Mus musculus Non-histone chromosomal protein HMG-17 (Hmgn2) (entries 1 to 166 of 333)

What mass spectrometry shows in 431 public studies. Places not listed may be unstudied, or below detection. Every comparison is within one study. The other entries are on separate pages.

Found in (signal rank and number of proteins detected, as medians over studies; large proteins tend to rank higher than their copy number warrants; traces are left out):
hematopoietic progenitor cells: rank 68 of 6600 (1 study)
myeloid-derived suppressor cells: rank 24 of 340 (1 study)
spinal cord stem cell cultures: rank 130 of 4900 (1 study)
bone marrow pro/pre-B cells: rank 140 of 4200 (1 study)
blood basophils: rank 130 of 3700 (1 study)
blood progenitor cells: rank 220 of 8300 (1 study)
leukemia stem cells: rank 190 of 6100 (2 studies, 170 to 210)
pancreatic epithelial cells: rank 190 of 5400 (1 study)
B cells: rank 180 of 4700 (2 studies, 150 to 220)
retina: rank 160 of 3100 (9 studies, middle half 110 to 610)
MutuDC cells: rank 250 of 6400 (1 study)
prostate: rank 190 of 3100 (2 studies, 110 to 260)
neural retina: rank 250 of 5300 (1 study)
AML cells: rank 260 of 5600 (1 study)
cultured microglia: rank 310 of 7000 (1 study)
Neuro-2a cells: rank 310 of 6900 (3 studies, 29 to 380)
cortical projection neurons: rank 150 of 1400 (1 study)
cortical neurons (Mus musculus with West Nile virus): rank 280 of 4800 (1 study)
renal proximal tubule cells: rank 190 of 2000 (1 study)
Hoxb8-FL cells: rank 240 of 2600 (1 study)
primary myoblasts: rank 310 of 4100 (1 study)
cardiac endothelial cells: rank 220 of 2100 (1 study)
T cells: rank 350 of 5100 (4 studies, 220 to 910)
bone marrow neutrophils: rank 320 of 3800 (2 studies, 61 to 580)
forebrain: rank 470 of 7600 (1 study)
fetal liver HSPCs: rank 340 of 3800 (1 study)
marginal zone B cells: rank 390 of 4900 (1 study)
splenic marginal zone B cells: rank 400 of 4900 (1 study)
skin fibroblasts: rank 420 of 5400 (1 study)
pancreatic islets: rank 430 of 5500 (5 studies, 160 to 740)
neural progenitor cells: rank 400 of 4600 (2 studies, 370 to 420)
Paneth cells: rank 400 of 4600 (1 study)
glomerulus: rank 380 of 4200 (3 studies, 91 to 2600)
bone marrow monocytes: rank 380 of 4100 (1 study)
natural killer cells: rank 410 of 4600 (1 study)
CD4+ T cells: rank 480 of 6100 (7 studies, 250 to 1300)
lung neutrophils: rank 390 of 4000 (2 studies, 48 to 730)
synovial fluid: rank 280 of 2000 (1 study)
Paneth cells (Mus musculus with Salmonella enterica): rank 430 of 4600 (1 study)
kidney abscess (Mus musculus with Staphylococcus aureus): rank 300 of 2100 (1 study)
mammary xenograft tumor (Homo sapiens with Mus musculus): rank 590 of 8100 (1 study)
mast cells: rank 530 of 6600 (1 study)
IMG microglial cells: rank 580 of 7700 (2 studies, 450 to 700)
liver sinusoidal endothelial cells: rank 540 of 6500 (1 study)
pancreatic cancer organoids: rank 480 of 5100 (1 study)
hypothalamus: rank 550 of 6300 (3 studies, 510 to 1400)
bone marrow inflammatory monocytes: rank 580 of 6700 (1 study)
CD8+ T cells: rank 600 of 6500 (12 studies, middle half 490 to 1700)
spinal cord neural stem cells: rank 550 of 5400 (1 study)
colon epithelium (Mus musculus with Citrobacter rodentium): rank 600 of 6300 (1 study)
lineage-negative bone marrow cells: rank 480 of 4000 (1 study)
muscle stem cells: rank 580 of 5900 (2 studies, 480 to 690)
activated splenocytes: rank 560 of 5000 (1 study)
Pfa1 embryonic fibroblasts: rank 350 of 1900 (1 study)
osteoclasts: rank 480 of 3400 (1 study)
microglia: rank 670 of 6700 (6 studies, 41 to 3200)
pancreatic cancer cells: rank 730 of 7100 (1 study)
MEF cells: rank 660 of 5100 (1 study)
spleen B cells: rank 760 of 5900 (2 studies, 640 to 880)
Y1 cells: rank 580 of 3400 (1 study)
bone marrow: rank 670 of 4400 (4 studies, 170 to 1700)
Th17 cells: rank 780 of 6000 (1 study)
neural stem cells: rank 810 of 6500 (2 studies, 560 to 1100)
induced regulatory T cells: rank 620 of 3800 (1 study)
ovary: rank 930 of 7900 (1 study)
neuroblastoma tumor: rank 980 of 8200 (2 studies, 940 to 1000)
preosteoclasts: rank 820 of 5600 (1 study)
Ba/F3 cells: rank 800 of 5300 (2 studies, 720 to 880)
lymph node T cells: rank 930 of 7000 (1 study)
pre-B cells: rank 620 of 3100 (1 study)
spermatogonia: rank 860 of 5900 (2 studies, 690 to 1000)
circle of Willis: rank 710 of 4000 (1 study)
soleus muscle: rank 790 of 4900 (4 studies, 370 to 1500)
posterior presomitic mesoderm: rank 980 of 7400 (1 study)
hematopoietic stem cells: rank 450 of 1500 (3 studies, 380 to 730)
bone marrow-derived dendritic cells (Mus musculus with Murine coronavirus): rank 600 of 2600 (1 study)
astrocytes: rank 950 of 6200 (1 study)
rod photoreceptors: rank 390 of 1100 (1 study)
lens: rank 670 of 3100 (2 studies, 150 to 1200)
abscess interface (Mus musculus with Staphylococcus aureus): rank 570 of 2200 (1 study)
forepaw: rank 550 of 1800 (1 study)
intestinal juice: rank 250 of 360 (1 study)
saliva: rank 700 of 2700 (1 study)
MC3T3 cells: rank 290 of 480 (1 study)
EpH4 cells: rank 570 of 1800 (1 study)
Hoxb8-derived neutrophils: rank 870 of 3900 (1 study)
small cell lung cancer cells: rank 1100 of 5700 (1 study)
spermatocytes: rank 1200 of 7000 (1 study)
C2C12 cells: rank 1200 of 7200 (1 study)
fibroblasts: rank 1200 of 6400 (2 studies, 480 to 1800)
tenocytes: rank 1100 of 6200 (1 study)
cortical neurons: rank 1100 of 5200 (8 studies, middle half 230 to 1400)
superior mesenteric artery: rank 760 of 2400 (1 study)
intestinal organoids: rank 1000 of 4600 (1 study)
proximal colon: rank 1200 of 5900 (1 study)
bronchoalveolar lavage fluid: rank 690 of 1900 (2 studies, 230 to 1100)
gastric epithelial cells: rank 1100 of 4400 (1 study)
forearm bone: rank 1300 of 6400 (1 study)
brain endothelial cells: rank 990 of 3700 (4 studies, 110 to 2000)
alveolar macrophages: rank 1000 of 4000 (1 study)
kidney cortex: rank 700 of 1800 (1 study)
colon epithelial cells: rank 1300 of 5800 (4 studies, 460 to 3000)
NIH-3T3 cells: rank 1300 of 5700 (5 studies, 720 to 2300)
E0771 cells: rank 1400 of 6000 (1 study)
anterior presomitic mesoderm: rank 1500 of 7500 (1 study)
cecum: rank 1200 of 4200 (1 study)
cardiac outflow tract: rank 1400 of 6200 (1 study)
bone marrow-derived dendritic cells: rank 980 of 2900 (2 studies, 550 to 1400)
distal colon: rank 1400 of 6000 (1 study)
ileum: rank 1400 of 6100 (1 study)
cytotoxic T cells: rank 1500 of 6600 (5 studies, 780 to 2400)
aorta: rank 1200 of 4200 (2 studies, 190 to 2200)
cortico-hippocampal neurons: rank 1200 of 4000 (1 study)
somites: rank 1600 of 7500 (1 study)
alveolar type 2 cells: rank 1100 of 3700 (1 study)
KP-1 cells: rank 1100 of 3600 (1 study)
quadriceps muscle: rank 1100 of 3100 (3 studies, 960 to 1200)
cerebellum: rank 1600 of 6900 (3 studies, 160 to 2600)
heart: rank 1200 of 3800 (18 studies, middle half 690 to 1500)
jejunum: rank 1600 of 6700 (2 studies, 950 to 2200)
intestinal epithelial cells: rank 1600 of 7300 (1 study)
RAW264.7 cells: rank 1200 of 4000 (2 studies, 150 to 2300)
cardiomyocytes: rank 1500 of 5800 (2 studies, 560 to 2500)
Hoxb8 progenitor cells: rank 1400 of 4800 (1 study)
lung: rank 1500 of 5400 (12 studies, middle half 880 to 2700)
intestine: rank 1600 of 6200 (2 studies, 930 to 2300)
visceral adipose tissue: rank 1600 of 6300 (2 studies, 1100 to 2100)
muscle-tendon junction: rank 1200 of 3400 (1 study)
left ventricle: rank 1400 of 4900 (3 studies, 960 to 2300)
kidney medullary cells: rank 1400 of 4200 (1 study)
tendon: rank 1300 of 3600 (1 study)
skeletal muscle fibers: rank 910 of 1800 (1 study)
bone marrow-derived macrophages: rank 1700 of 6200 (5 studies, 840 to 3400)
pelvis: rank 1700 of 6100 (1 study)
bEnd.3 cells: rank 1600 of 5300 (2 studies, 1400 to 1800)
cancer-associated fibroblasts: rank 1700 of 5500 (1 study)
hepatoma cells: rank 2100 of 8600 (1 study)
embryonic stem cells: rank 1700 of 5300 (12 studies, middle half 820 to 2100)
epididymal white adipose tissue: rank 1900 of 6700 (2 studies, 1700 to 2100)
motor cortex: rank 1100 of 2100 (1 study)
subcutaneous adipose tissue: rank 1900 of 6200 (2 studies, 1400 to 2300)
brown adipose tissue: rank 1600 of 4700 (5 studies, 510 to 2700)
lung tumor: rank 1700 of 5000 (2 studies, 1200 to 2200)
kidney: rank 1900 of 5800 (11 studies, middle half 1400 to 2000)
round spermatids: rank 2000 of 7000 (1 study)
muscle: rank 1500 of 3500 (2 studies, 1200 to 1800)
KPK cells: rank 1500 of 3700 (1 study)
activated B cells: rank 2200 of 7800 (2 studies, 1400 to 3000)
testis: rank 2100 of 7200 (6 studies, 1400 to 5600)
tibialis anterior muscle: rank 1400 of 3000 (1 study)
sperm: rank 1300 of 2700 (1 study)
striatum: rank 2000 of 5700 (5 studies, 560 to 4200)
NSC-34 cells: rank 2100 of 6300 (1 study)
cochlea: rank 1000 of 1500 (1 study)
cortical cultures: rank 1700 of 4200 (1 study)
small intestine: rank 1900 of 5200 (1 study)
spinal cord: rank 1900 of 5300 (2 studies, 1800 to 2100)
RAW264.7 cells (Mus musculus with Streptococcus suis): rank 1400 of 2800 (1 study)
sublingual gland: rank 1700 of 3900 (1 study)
brain: rank 2100 of 6300 (16 studies, middle half 1600 to 2800)
hippocampal neurons: rank 2400 of 8000 (1 study)
embryo head: rank 2400 of 7400 (1 study)
embryonic cerebral cortex: rank 2200 of 6200 (2 studies, 1200 to 3100)
cerebrospinal fluid: rank 1400 of 2500 (2 studies, 960 to 1900)
right atrium: rank 2100 of 5500 (1 study)
right ventricle: rank 2000 of 5000 (2 studies, 1800 to 2300)